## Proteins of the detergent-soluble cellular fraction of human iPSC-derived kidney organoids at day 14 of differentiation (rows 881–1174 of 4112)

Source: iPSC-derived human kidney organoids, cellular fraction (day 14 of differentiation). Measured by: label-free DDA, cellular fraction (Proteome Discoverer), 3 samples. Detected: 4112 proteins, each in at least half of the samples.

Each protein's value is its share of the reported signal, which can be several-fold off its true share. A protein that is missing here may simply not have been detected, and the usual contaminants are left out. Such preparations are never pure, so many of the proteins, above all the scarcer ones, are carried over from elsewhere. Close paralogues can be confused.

* CLIC4 chloride intracellular channel protein [0.018%]
* SNRNP40 U5 small nuclear ribonucleoprotein 40 kDa protein [0.018%, known location: nucleus]
* OLA1 Obg-like ATPase 1 [0.018%, known location: cytoplasm and nucleus]
* DNM2 Dynamin-2 [0.018%, known location: cytoplasm and cytoskeleton]
* H3-7 Histone H3-7 [0.018%, known location: nucleus and chromosome]
* UHRF1 E3 ubiquitin-protein ligase UHRF1 [0.018%, known location: nucleus]
* CISD2 CDGSH iron-sulfur domain-containing protein 2 [0.018%, known location: endoplasmic reticulum and mitochondrion]
* AGPS Alkyldihydroxyacetonephosphate synthase, peroxisomal [0.018%, known location: peroxisome]
* PPP5C Serine/threonine-protein phosphatase [0.018%]
* PRDX5 Peroxiredoxin-5, mitochondrial [0.018%, known location: mitochondrion and cytoplasm]
* HIBADH 3-hydroxyisobutyrate dehydrogenase, mitochondrial [0.018%, known location: mitochondrion]
* NSFL1C cDNA FLJ36526 fis, clone TRACH2003347, highly similar to NSFL1 cofactor p47 [0.018%]
* DNMT1 DNA (cytosine-5)-methyltransferase 1 [0.018%, known location: nucleus]
* USP14 Ubiquitin carboxyl-terminal hydrolase 14 [0.018%, known location: cytoplasm and cell membrane]
* TPP2 cDNA FLJ61714, highly similar to Tripeptidyl-peptidase 2 [0.018%]
* PABPN1 Polyadenylate-binding protein 2 [0.018%, known location: nucleus and cytoplasm]
* CHTOP Chromatin target of PRMT1 protein [0.018%]
* SMC2 Structural maintenance of chromosomes protein [0.018%]
* EIF3F Eukaryotic translation initiation factor 3 subunit F [0.018%]
* MTA1 Metastasis-associated protein MTA1 [0.018%]
* THYN1 Thymocyte nuclear protein 1 [0.018%, known location: nucleus]
* PPP2CA Serine/threonine-protein phosphatase 2A catalytic subunit alpha isoform [0.018%, known location: cytoplasm and nucleus]
* MRPL17 Large ribosomal subunit protein bL17m [0.018%, known location: mitochondrion]
* SEC13 Protein SEC13 homolog [0.018%, known location: cytoplasmic vesicle and copii-coated vesicle membrane]
* FAM98B Protein FAM98B [0.018%, known location: nucleus and cytoplasm]
* EZR Ezrin [0.018%]
* DSTN cDNA, FLJ78893, highly similar to Destrin [0.018%]
* CBX5 Chromobox protein homolog 5 [0.018%, known location: nucleus and chromosome]
* NUP107 Nuclear pore complex protein Nup107 [0.017%, known location: nucleus and nuclear pore complex]
* MYOF Myoferlin [0.017%, known location: cell membrane and nucleus]
* SMC4 Structural maintenance of chromosomes protein 4 [0.017%, known location: nucleus and cytoplasm]
* UCHL1 Ubiquitin carboxyl-terminal hydrolase isozyme L1 [0.017%, known location: cytoplasm and endoplasmic reticulum]
* EIF4B eukaryotic translation initiation factor 4B [0.017%]
* STOML2 Stomatin-like protein 2, mitochondrial [0.017%, known location: cell membrane and mitochondrion]
* CPSF1 Cleavage and polyadenylation specificity factor subunit 1 [0.017%, known location: nucleus and nucleoplasm]
* RAB6A RAB6A protein [0.017%]
* CRMP1 Collapsin response mediator protein 1 isoform B [0.017%]
* NDUFA13 NADH dehydrogenase [ubiquinone] 1 alpha subcomplex subunit 13 [0.017%, known location: mitochondrion and nucleus]
* RBP1 Retinol-binding protein 1 [0.017%, known location: cytoplasm and lipid droplet]
* MAT2B Methionine adenosyltransferase 2 subunit beta [0.017%]
* WDR5 WD repeat-containing protein 5 [0.017%, known location: nucleus]
* NDUFS3 NADH dehydrogenase [ubiquinone] iron-sulfur protein 3, mitochondrial [0.017%, known location: mitochondrion]
* PLIN2 Perilipin [0.017%]
* LMNA Prelamin-A/C [0.017%, known location: nucleus and nucleoplasm]
* DDX19A ATP-dependent RNA helicase DDX19A [0.017%, known location: cytoplasm and nucleus]
* PMPCB cDNA FLJ10132 fis, clone HEMBA1003046, highly similar to Mitochondrial-processing peptidase subunit beta, mitochondrial [0.017%]
* PGRMC2 Membrane-associated progesterone receptor component 2 [0.017%, known location: membrane and nucleus]
* PSMD8 26S proteasome non-ATPase regulatory subunit 8 [0.017%]
* MAPK1 Mitogen-activated protein kinase 1 [0.017%, known location: cytoplasm and cytoskeleton]
* ATP5MK ATP synthase F(0) complex subunit k, mitochondrial [0.017%, known location: mitochondrion]
* GSPT1 cDNA, FLJ96276, highly similar to Homo sapiens G1 to S phase transition 1 (GSPT1), mRNA [0.017%]
* EIF4E Eukaryotic translation initiation factor 4E [0.017%]
* VPS29 Vacuolar protein sorting-associated protein 29 [0.017%, known location: cytoplasm and membrane]
* TBCB Tubulin-folding cofactor B [0.017%, known location: cytoplasm and cytoskeleton]
* RPL36A 60S ribosomal protein L36a [0.017%]
* CTPS2 CTP synthase 2 [0.017%]
* HSDL2 Hydroxysteroid dehydrogenase-like protein 2 [0.017%, known location: peroxisome and mitochondrion]
* DNAJC8 DnaJ homolog subfamily C member 8 [0.017%, known location: nucleus]
* FLNC Filamin-C [0.017%, known location: cytoplasm and membrane]
* PRPF4 cDNA, FLJ93619, highly similar to Homo sapiens PRP4 pre-mRNA processing factor 4 homolog (yeast) (PRPF4), mRNA [0.017%]
* PRPS1 Ribose-phosphate pyrophosphokinase 1 [0.017%]
* PTCD3 Small ribosomal subunit protein mS39 [0.016%, known location: mitochondrion]
* NUP153 nucleoporin 153kDa, isoform CRA_a [0.016%]
* CDC5L cDNA FLJ16777 fis, clone BRHIP2029567, highly similar to Cell division cycle 5-like protein [0.016%]
* PDAP1 28 kDa heat- and acid-stable phosphoprotein [0.016%]
* PGAM5 Serine/threonine-protein phosphatase PGAM5, mitochondrial [0.016%, known location: mitochondrion]
* ATP5PD ATP synthase peripheral stalk subunit d, mitochondrial [0.016%, known location: mitochondrion]
* ZCCHC3 Zinc finger CCHC domain-containing protein 3 [0.016%, known location: cytoplasm]
* PDLIM1 PDZ and LIM domain protein 1 [0.016%, known location: cytoplasm and cytoskeleton]
* HEXB Beta-hexosaminidase subunit beta [0.016%, known location: lysosome and cytoplasmic vesicle]
* CAPG Macrophage-capping protein [0.016%, known location: nucleus and cytoplasm]
* HDAC2 Histone deacetylase 2 [0.016%, known location: nucleus and cytoplasm]
* NUCKS1 Nuclear ubiquitous casein and cyclin-dependent kinase substrate 1 [0.016%, known location: nucleus and chromosome]
* VAPB Vesicle-associated membrane protein-associated protein B/C [0.016%, known location: endoplasmic reticulum]
* CAPN1 Calpain 1, (Mu/I) large subunit, isoform CRA_a [0.016%]
* SMARCC2 SWI/SNF complex subunit SMARCC2 [0.016%, known location: nucleus]
* TBCA Tubulin-specific chaperone A [0.016%, known location: cytoplasm and cytoskeleton]
* PON2 cDNA FLJ54305, highly similar to Serum paraoxonase/arylesterase 2 [0.016%]
* NDUFA12 NADH dehydrogenase [ubiquinone] 1 alpha subcomplex subunit 12 [0.016%, known location: mitochondrion]
* SRP72 Signal recognition particle subunit SRP72 [0.016%, known location: cytoplasm and endoplasmic reticulum]
* F5H5P2 2-oxoisovalerate dehydrogenase subunit alpha [0.016%]
* IST1 IST1 homolog [0.016%]
* RBM8A RNA-binding protein 8A [0.016%, known location: nucleus and cytoplasm]
* FBLN1 Fibulin-1 [0.016%]
* CCAR1 Cell division cycle and apoptosis regulator protein 1 [0.016%, known location: cytoplasm and perinuclear region]
* ADNP Activity-dependent neuroprotector homeobox protein [0.016%, known location: nucleus and chromosome]
* NCBP1 Nuclear cap-binding protein subunit 1 [0.016%, known location: nucleus and cytoplasm]
* RBM39 cDNA FLJ58459, highly similar to RNA-binding region-containing protein 2 [0.016%]
* ATP1B3 Sodium/potassium-transporting ATPase subunit beta-3 [0.016%, known location: apical cell membrane and basolateral cell membrane]
* EIF4H Eukaryotic translation initiation factor 4H [0.016%, known location: cytoplasm and perinuclear region]
* ATP6V1A V-type proton ATPase catalytic subunit A [0.016%, known location: cytoplasm and cytosol]
* RAD50 DNA repair protein RAD50 [0.016%, known location: nucleus and chromosome]
* DDX42 ATP-dependent RNA helicase DDX42 [0.016%, known location: cytoplasm and nucleus]
* CHCHD3 MICOS complex subunit MIC19 [0.016%, known location: mitochondrion and cytoplasm]
* SURF4 Surfeit locus protein 4 [0.016%, known location: endoplasmic reticulum and Golgi]
* NSF cDNA FLJ54349, highly similar to Vesicle-fusing ATPase [0.016%]
* RFC3 Replication factor C subunit 3 [0.016%, known location: nucleus]
* XRN2 cDNA FLJ10711 fis, clone NT2RP3000917, highly similar to 5'-3' exoribonuclease 2 [0.016%]
* RAB10 Ras-related protein Rab-10 [0.016%, known location: cytoplasmic vesicle membrane and Golgi]
* ATP5J2-PTCD1 ATP5J2-PTCD1 readthrough [0.016%]
* PPP1CB Serine/threonine-protein phosphatase PP1-beta catalytic subunit [0.016%, known location: cytoplasm and nucleus]
* SIN3A Paired amphipathic helix protein Sin3a [0.016%, known location: nucleus and nucleolus]
* IPO7 Importin-7 [0.016%, known location: cytoplasm and nucleus]
* SDHB Succinate dehydrogenase [ubiquinone] iron-sulfur subunit, mitochondrial [0.016%, known location: mitochondrion]
* TAF15 TATA-binding protein-associated factor 2N [0.016%, known location: nucleus and cytoplasm]
* CNOT1 CCR4-NOT transcription complex subunit 1 [0.016%, known location: cytoplasm and p-body]
* SACM1L Phosphatidylinositol-3-phosphatase SAC1 [0.016%, known location: endoplasmic reticulum and Golgi]
* SMARCD1 SWI/SNF-related matrix-associated actin-dependent regulator of chromatin subfamily D member 1 [0.015%, known location: nucleus]
* NHERF1 Na(+)/H(+) exchange regulatory cofactor NHE-RF1 [0.015%, known location: cytoplasm and apical cell membrane]
* ME2 NAD-dependent malic enzyme, mitochondrial [0.015%, known location: mitochondrion]
* GFPT1 Glutamine--fructose-6-phosphate aminotransferase [isomerizing] 1 [0.015%]
* CDC37 Hsp90 co-chaperone Cdc37 [0.015%, known location: cytoplasm]
* JUP Junction plakoglobin [0.015%, known location: cell junction and adherens junction]
* GSTM2 Glutathione S-transferase Mu 2 [0.015%]
* SAMM50 Sorting and assembly machinery component 50 homolog [0.015%, known location: mitochondrion and cytoplasm]
* SKIC8 Superkiller complex protein 8 [0.015%, known location: nucleus and cytoplasm]
* RAB18 Ras-related protein Rab-18 [0.015%, known location: endoplasmic reticulum and Golgi]
* RTN3 Reticulon-3 [0.015%, known location: endoplasmic reticulum and Golgi]
* NPTN Neuroplastin [0.015%, known location: cell membrane and postsynaptic density]
* PCK2 Phosphoenolpyruvate carboxykinase [GTP], mitochondrial [0.015%, known location: mitochondrion]
* PHF5A PHD finger-like domain-containing protein 5A [0.015%, known location: nucleus]
* BDH2 Dehydrogenase/reductase SDR family member 6 [0.015%, known location: cytoplasm]
* NMT1 Glycylpeptide N-tetradecanoyltransferase [0.015%]
* TMED7 Transmembrane emp24 domain-containing protein 7 [0.015%, known location: endoplasmic reticulum and Golgi]
* MAP4 Microtubule-associated protein 4 [0.015%, known location: cytoplasm and cytoskeleton]
* ERP44 Endoplasmic reticulum resident protein 44 [0.015%, known location: endoplasmic reticulum]
* ABHD10 Palmitoyl-protein thioesterase ABHD10, mitochondrial [0.015%, known location: mitochondrion]
* CSPG4 Chondroitin sulfate proteoglycan 4 [0.015%, known location: cell membrane and apical cell membrane]
* EIF3M Eukaryotic translation initiation factor 3 subunit M [0.015%, known location: cytoplasm]
* GEMIN4 Uncharacterized protein [0.015%]
* RAE1 mRNA export factor RAE1 [0.015%, known location: cytoplasm and nucleus]
* EIF1AX Eukaryotic translation initiation factor 1A, X-chromosomal [0.015%, known location: cytoplasm]
* DCXR L-xylulose reductase [0.015%]
* ACIN1 Apoptotic chromatin condensation inducer in the nucleus [0.015%, known location: nucleus and nucleoplasm]
* AASS Alpha-aminoadipic semialdehyde synthase, mitochondrial [0.015%, known location: mitochondrion]
* GLIPR2 Golgi-associated plant pathogenesis-related protein 1 [0.015%, known location: Golgi]
* UQCRB Cytochrome b-c1 complex subunit 7 [0.015%, known location: mitochondrion]
* WDR82 WD repeat-containing protein 82 [0.015%, known location: nucleus and chromosome]
* ATP6V1B2 V-type proton ATPase subunit B, brain isoform [0.015%, known location: apical cell membrane and melanosome]
* CIRBP Cold-inducible RNA-binding protein [0.015%, known location: nucleus and nucleoplasm]
* MACF1 Microtubule-actin cross-linking factor 1, isoforms 1/2/3/5 [0.015%]
* RECQL ATP-dependent DNA helicase Q1 [0.015%, known location: nucleus]
* PLXNB2 Plexin-B2 [0.015%, known location: cell membrane]
* MPST 3-mercaptopyruvate sulfurtransferase [0.015%, known location: cytoplasm and mitochondrion]
* RBM3 RNA-binding protein 3 [0.015%, known location: nucleus and cytoplasm]
* SORD Epididymis secretory sperm binding protein Li 95n [0.015%]
* NCSTN Nicastrin [0.015%, known location: membrane and cytoplasmic vesicle membrane]
* A8K129 cDNA FLJ75032, highly similar to Homo sapiens unc-84 homolog B (C. elegans) (UNC84B), mRNA [0.015%]
* COX2 Cytochrome c oxidase subunit 2 [0.015%]
* PFKL ATP-dependent 6-phosphofructokinase, liver type [0.014%, known location: cytoplasm]
* ATP1B1 Sodium/potassium-transporting ATPase subunit beta-1 [0.014%, known location: cell membrane and apical cell membrane]
* MTREX Exosome RNA helicase MTR4 [0.014%, known location: nucleus and nucleoplasm]
* PLD3 5'-3' exonuclease PLD3 [0.014%, known location: endoplasmic reticulum and lysosome]
* ALDH4A1 Delta-1-pyrroline-5-carboxylate dehydrogenase, mitochondrial [0.014%, known location: mitochondrion]
* H2AC25 Histone H2A type 3 [0.014%, known location: nucleus and chromosome]
* MYO1B Unconventional myosin-Ib [0.014%]
* HNRNPLL Heterogeneous nuclear ribonucleoprotein L-like [0.014%]
* ATXN10 Ataxin-10 [0.014%, known location: cytoplasm and perinuclear region]
* GARS1 Glycine--tRNA ligase [0.014%, known location: cytoplasm and cell projection]
* KYAT3 Kynurenine--oxoglutarate transaminase 3 [0.014%]
* TST sulfurtransferase [0.014%]
* SNRPB2 U2 small nuclear ribonucleoprotein B'' [0.014%, known location: nucleus]
* SEC63 cDNA FLJ14468 fis, clone MAMMA1000734, highly similar to Translocation protein SEC63 homolog [0.014%]
* DYNLL1 Dynein light chain 1, cytoplasmic [0.014%, known location: cytoplasm and cytoskeleton]
* GNA13 Guanine nucleotide-binding protein subunit alpha-13 [0.014%, known location: cell membrane and melanosome]
* COPG1 Coatomer subunit gamma-1 [0.014%, known location: cytoplasm and Golgi]
* SMARCB1 SWI/SNF related, matrix associated, actin dependent regulator of chromatin, subfamily b, member 1, isoform CRA_c [0.014%]
* NPC2 Epididymal secretory protein E1 [0.014%]
* WDR18 WD repeat-containing protein 18 [0.014%, known location: nucleus and nucleolus]
* EIF6 Eukaryotic translation initiation factor 6 [0.014%, known location: cytoplasm and nucleus]
* MRPL37 Large ribosomal subunit protein mL37 [0.014%, known location: mitochondrion]
* OCIAD1 OCIA domain-containing protein 1 [0.014%, known location: endosome]
* SEC24C cDNA FLJ60345, highly similar to Protein transport protein Sec24C [0.014%]
* MRPL43 39S ribosomal protein L43, mitochondrial [0.014%]
* ACP2 Lysosomal acid phosphatase [0.014%, known location: lysosome]
* ELMOD2 ELMO domain-containing protein 2 [0.014%]
* ITGAV Integrin alpha-V [0.014%, known location: cell membrane and cell junction]
* COPG2 Coatomer subunit gamma-2 [0.014%, known location: cytoplasm and cytosol]
* CTBP1 C-terminal-binding protein 1 [0.014%, known location: cytoplasm and nucleus]
* ACOT9 Acyl-coenzyme A thioesterase 9, mitochondrial [0.014%, known location: mitochondrion]
* APEH Acylamino-acid-releasing enzyme [0.014%, known location: cytoplasm]
* DDX23 Probable ATP-dependent RNA helicase DDX23 [0.014%, known location: nucleus and chromosome]
* EIF3G Eukaryotic translation initiation factor 3 subunit G [0.014%, known location: cytoplasm and nucleus]
* PRPF31 U4/U6 small nuclear ribonucleoprotein Prp31 [0.014%, known location: nucleus and cajal body]
* PDCD11 Protein RRP5 homolog [0.014%, known location: nucleus and nucleolus]
* SLC25A10 Mitochondrial dicarboxylate carrier [0.014%, known location: mitochondrion]
* M6PR Cation-dependent mannose-6-phosphate receptor [0.014%, known location: lysosome]
* PPM1G Protein phosphatase 1G [0.014%, known location: cytoplasm and membrane]
* EIF5B Eukaryotic translation initiation factor 5B [0.014%, known location: cytoplasm]
* H2AZ2 Histone H2A.V [0.014%, known location: nucleus and chromosome]
* ALDH3A2 Aldehyde dehydrogenase family 3 member A2 [0.014%, known location: microsome membrane and endoplasmic reticulum]
* FERMT2 Fermitin family homolog 2 [0.013%, known location: cytoplasm and cell cortex]
* SYNE2 Nesprin-2 [0.013%, known location: nucleus and sarcoplasmic reticulum membrane]
* MTDH Protein LYRIC [0.013%, known location: endoplasmic reticulum and nucleus]
* VAMP3 Vesicle-associated membrane protein 3 [0.013%, known location: early endosome membrane and recycling endosome membrane]
* FARSA Phenylalanine--tRNA ligase alpha subunit [0.013%]
* GCDH Glutaryl-CoA dehydrogenase, mitochondrial [0.013%, known location: mitochondrion]
* NCKAP1 Nck-associated protein 1 [0.013%, known location: cell membrane and cell projection]
* UBR4 E3 ubiquitin-protein ligase UBR4 [0.013%, known location: cytoplasm and cytoskeleton]
* DNM1L Dynamin-1-like protein [0.013%, known location: cytoplasm and cytosol]
* NDUFB9 NADH dehydrogenase [ubiquinone] 1 beta subcomplex subunit 9 [0.013%, known location: mitochondrion]
* PAX8 Paired box protein Pax-8 [0.013%, known location: nucleus]
* YLPM1 YLP motif-containing protein 1 [0.013%, known location: nucleus]
* UBAP2L cDNA FLJ55671, highly similar to Ubiquitin-associated protein 2-like [0.013%]
* GATM Glycine amidinotransferase (L-arginine:glycine amidinotransferase), isoform CRA_a [0.013%]
* XRCC1 X-ray repair complementing defective repair in Chinese hamster cells 1, isoform CRA_b [0.013%]
* CBR1 Carbonyl reductase [NADPH] 1 [0.013%, known location: cytoplasm]
* DPPA4 Developmental pluripotency-associated protein 4 [0.013%, known location: nucleus]
* MOV10 Mov10, Moloney leukemia virus 10, homolog (Mouse), isoform CRA_a [0.013%]
* DYNC1LI1 Cytoplasmic dynein 1 light intermediate chain 1 [0.013%, known location: cytoplasm and chromosome]
* FBN2 Fibrillin-2 [0.013%, known location: secreted and extracellular space]
* PRKACA cAMP-dependent protein kinase catalytic subunit alpha [0.013%, known location: cytoplasm and cell membrane]
* ACSL4 Long-chain-fatty-acid--CoA ligase 4 [0.013%, known location: mitochondrion and peroxisome]
* DHRS7 Dehydrogenase/reductase SDR family member 7 [0.013%, known location: endoplasmic reticulum]
* SSR1 Translocon-associated protein subunit alpha [0.013%, known location: endoplasmic reticulum]
* FAH Fumarylacetoacetase [0.013%]
* SCCPDH Saccharopine dehydrogenase-like oxidoreductase [0.013%]
* GTF3C1 General transcription factor 3C polypeptide 1 [0.013%, known location: nucleus]
* PTPN1 Tyrosine-protein phosphatase non-receptor type 1 [0.013%, known location: endoplasmic reticulum]
* ZMYM2 Zinc finger MYM-type protein 2 [0.013%, known location: nucleus]
* SMARCE1 SWI/SNF-related matrix-associated actin-dependent regulator of chromatin subfamily E member 1 [0.013%, known location: nucleus]
* SRPRB Signal recognition particle receptor subunit beta [0.013%, known location: endoplasmic reticulum]
* HMGA1 High mobility group AT-hook 1, isoform CRA_b [0.013%]
* PRMT5 Protein arginine N-methyltransferase 5 [0.013%, known location: cytoplasm and nucleus]
* USP39 Ubiquitin carboxyl-terminal hydrolase 39 [0.013%, known location: nucleus]
* MTAP S-methyl-5'-thioadenosine phosphorylase [0.013%, known location: cytoplasm and nucleus]
* TJP1 Uncharacterized protein DKFZp686A1195 [0.013%]
* PCCB Propionyl-CoA carboxylase beta chain, mitochondrial [0.013%, known location: mitochondrion]
* CTNNBL1 Beta-catenin-like protein 1 [0.013%, known location: nucleus and cytoplasm]
* HSPH1 Heat shock protein 105 kDa [0.013%, known location: cytoplasm]
* FKBP8 peptidylprolyl isomerase [0.013%]
* CUL3 Cullin-3 [0.013%, known location: nucleus and Golgi]
* TM9SF4 Transmembrane 9 superfamily member [0.012%]
* DYNC1I2 Cytoplasmic dynein 1 intermediate chain 2 [0.012%, known location: cytoplasm and cytoskeleton]
* UGP2 UTP--glucose-1-phosphate uridylyltransferase [0.012%]
* TMEM97 Sigma intracellular receptor 2 [0.012%, known location: rough endoplasmic reticulum membrane and nucleus]
* J3KR44 Ubiquitin thioesterase [0.012%]
* SNX6 Sorting nexin-6 [0.012%, known location: early endosome and early endosome membrane]
* CNPY2 Protein canopy homolog 2 [0.012%, known location: endoplasmic reticulum]
* TIMM50 Mitochondrial import inner membrane translocase subunit TIM50 [0.012%, known location: mitochondrion and nucleus]
* TSPAN6 tetraspanin [0.012%]
* GRB2 cDNA FLJ33691 fis, clone BRAWH2002976, highly similar to GROWTH FACTOR RECEPTOR-BOUND PROTEIN 2 [0.012%]
* AHNAK Neuroblast differentiation-associated protein AHNAK [0.012%, known location: nucleus]
* RNH1 Ribonuclease inhibitor [0.012%, known location: cytoplasm and nucleus]
* NDUFA7 NDUFA7 protein [0.012%]
* CRABP1 Cellular retinoic acid-binding protein 1 [0.012%, known location: cytoplasm]
* APRT Adenine phosphoribosyltransferase [0.012%, known location: cytoplasm]
* PELP1 Proline-, glutamic acid- and leucine-rich protein 1 [0.012%, known location: nucleus and nucleolus]
* AGK Acylglycerol kinase, mitochondrial [0.012%, known location: mitochondrion]
* CADM1 Cell adhesion molecule 1 [0.012%, known location: cell membrane and synapse]
* PIN4 Peptidyl-prolyl cis-trans isomerase NIMA-interacting 4 [0.012%, known location: nucleus and nucleolus]
* ENAH Protein enabled homolog [0.012%]
* PRKAR1A cAMP-dependent protein kinase type I-alpha regulatory subunit [0.012%, known location: cell membrane]
* HAT1 Histone acetyltransferase type B catalytic subunit [0.012%, known location: nucleus and mitochondrion]
* ERO1A ERO1-like protein alpha [0.012%, known location: endoplasmic reticulum and Golgi]
* ITPR1 Inositol 1,4,5-trisphosphate-gated calcium channel ITPR1 [0.012%, known location: endoplasmic reticulum and cytoplasmic vesicle]
* MRPS7 Small ribosomal subunit protein uS7m [0.012%, known location: mitochondrion]
* EIF2S2 Eukaryotic translation initiation factor 2 subunit 2 [0.012%, known location: cytoplasm and cytosol]
* USO1 General vesicular transport factor p115 [0.012%, known location: cytoplasm and cytosol]
* GPS1 COP9 signalosome complex subunit 1 [0.012%, known location: cytoplasm and nucleus]
* NME4 Nucleoside diphosphate kinase [0.012%]
* DCTN2 Dynactin subunit 2 [0.012%, known location: cytoplasm and cytoskeleton]
* PRKAR2A cDNA FLJ75444, highly similar to Homo sapiens protein kinase, cAMP-dependent, regulatory, type II, alpha (PRKAR2A), mRNA [0.012%]
* EDF1 Endothelial differentiation-related factor 1 [0.012%, known location: cytoplasm and nucleus]
* GNAS Guanine nucleotide-binding protein G(s) subunit alpha isoforms XLas [0.012%, known location: cell membrane and apical cell membrane]
* FLOT2 FLOT2 protein [0.012%]
* IFITM1 Interferon induced transmembrane protein 1 (9-27), isoform CRA_a [0.012%]
* SPTLC1 Serine palmitoyltransferase 1 [0.012%, known location: endoplasmic reticulum]
* TMEM43 Transmembrane protein 43 [0.012%, known location: endoplasmic reticulum and nucleus]
* TBL2 Transducin beta-like protein 2 [0.012%]
* UFL1 E3 UFM1-protein ligase 1 [0.012%, known location: endoplasmic reticulum and cytoplasm]
* NSUN2 RNA cytosine C(5)-methyltransferase NSUN2 [0.012%, known location: nucleus and nucleolus]
* SART1 U4/U6.U5 tri-snRNP-associated protein 1 [0.012%, known location: nucleus]
* UTRN Utrophin [0.012%, known location: postsynaptic cell membrane and cytoplasm]
* GNS N-acetylglucosamine-6-sulfatase [0.012%]
* CHMP4B Charged multivesicular body protein 4b [0.012%, known location: cytoplasm and cytosol]
* FAF2 FAS-associated factor 2 [0.012%, known location: cytoplasm and lipid droplet]
* MRPS31 Small ribosomal subunit protein mS31 [0.012%, known location: mitochondrion]
* TCOF1 Treacle protein [0.012%, known location: nucleus and nucleolus]
* DBNL Drebrin-like protein [0.012%, known location: cytoplasm and cytoskeleton]
* MYL6 Myosin light polypeptide 6 [0.012%]
* CDK11A Cyclin-dependent kinase 11A [0.012%, known location: cytoplasm and nucleus]
* SEC11A Signal peptidase complex catalytic subunit SEC11 [0.012%]
* SYMPK cDNA FLJ61705, highly similar to Symplekin [0.012%]
* UBE2N Ubiquitin-conjugating enzyme E2 N [0.012%, known location: nucleus and cytoplasm]
* MRPL39 Large ribosomal subunit protein mL39 [0.012%, known location: mitochondrion]
* POLR2A DNA-directed RNA polymerase II subunit RPB1 [0.012%, known location: nucleus and cytoplasm]
* PITPNB Phosphatidylinositol transfer protein beta isoform [0.012%, known location: Golgi and endoplasmic reticulum]
* CD63 tetraspanin [0.012%]
* NIPSNAP2 Protein NipSnap homolog 2 [0.012%, known location: mitochondrion]
* LARS2 Leucine--tRNA ligase, mitochondrial [0.012%, known location: mitochondrion]
* MRPS27 Small ribosomal subunit protein mS27 [0.012%, known location: cytoplasm and mitochondrion]
* SNW1 Snw1 protein [0.012%]
* SRC Proto-oncogene tyrosine-protein kinase Src [0.012%, known location: cell membrane and mitochondrion]